Title: Homo sapiens Emopamil-binding protein-like (EBPL)

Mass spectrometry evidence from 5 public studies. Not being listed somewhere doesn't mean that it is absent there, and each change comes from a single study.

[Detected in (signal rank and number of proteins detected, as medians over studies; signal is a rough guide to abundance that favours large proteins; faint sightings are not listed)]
  hepatocytes  #2800 of 5100 (1 study)
  liver sinusoidal endothelial cells  #4700 of 6800 (1 study)
  embryoid bodies  #6200 of 9500 (1 study)
  induced pluripotent stem cells  #6500 of 9600 (1 study)

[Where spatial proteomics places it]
  endoplasmic reticulum membrane  HEK293 cells

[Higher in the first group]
  human PANC-1 pancreatic carcinoma cells; vvDD-IL2 vaccinia virus infection vs mock: 1.7× (n=4)

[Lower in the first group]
  human GSC456 glioblastoma stem cells; YRDC knockdown vs control knockdown, both in high threonine medium: 1.3× (n=4)

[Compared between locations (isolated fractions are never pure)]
  Homo sapiens; hepatic stellate cells vs hepatocytes: 7.6× lower (n=3)
  Homo sapiens; liver sinusoidal endothelial cells vs hepatocytes: 3.7× lower (n=3)